## FLAG-NCK1 binding partners in human HCT116 colorectal cancer cells

FLAG-tagged NCK1 was expressed in HCT116 colorectal cancer cells, which carry a transforming level of mutant KRAS G13D. It was immunoprecipitated with anti-FLAG beads, and the co-purifying proteins were compared with an empty-vector control. NCK1 is an SH2/SH3 adapter that connects tyrosine-phosphorylated receptors such as EGFR to effectors controlling the actin cytoskeleton.

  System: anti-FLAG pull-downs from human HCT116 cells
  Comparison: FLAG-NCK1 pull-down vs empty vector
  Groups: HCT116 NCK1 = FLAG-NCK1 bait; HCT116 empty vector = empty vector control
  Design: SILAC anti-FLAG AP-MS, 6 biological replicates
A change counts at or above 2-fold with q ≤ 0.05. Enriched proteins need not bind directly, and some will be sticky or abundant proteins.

Of 291 proteins tested, 12 were enriched.

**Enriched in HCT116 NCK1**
  NCK2, Cytoplasmic protein NCK2 [69x]
  NCK1, SH2/SH3 adapter protein NCK1 [27x]
  GIT2, ARF GTPase-activating protein GIT2 [19x]
  GIT1, ARF GTPase-activating protein GIT1 [7.8x]
  ARHGEF7, Rho guanine nucleotide exchange factor 7 [5x]
  RPS27A/UBC/UBB/…, Ubiquitin-ribosomal protein eS31 fusion protein [4.7x]
  SRSF2/SRSF8, Serine/arginine-rich splicing factor 2 [2.9x]
  HNRNPA2B1, Heterogeneous nuclear ribonucleoproteins A2/B1 [2.7x]
  GAPDH, Glyceraldehyde-3-phosphate dehydrogenase [2.7x]
  ABCF1, ATP-binding cassette sub-family F member 1 [2.5x]
  PRDX2, Peroxiredoxin-2 [2.4x]
  ANXA2/ANXA2P2, Annexin A2 [2x]

Besides the bait, the most enriched partners include NCK2 and the GIT2, GIT1 and ARHGEF7 (beta-PIX) scaffold proteins, a known NCK-associated complex involved in focal adhesion and actin dynamics. Abundant cellular proteins such as GAPDH, HNRNPA2B1, peroxiredoxin-2 and annexin A2 are enriched only modestly and may be nonspecific binders rather than true partners. The six replicates per group are three biological replicates, each analysed twice by MS, so they are not six independent samples.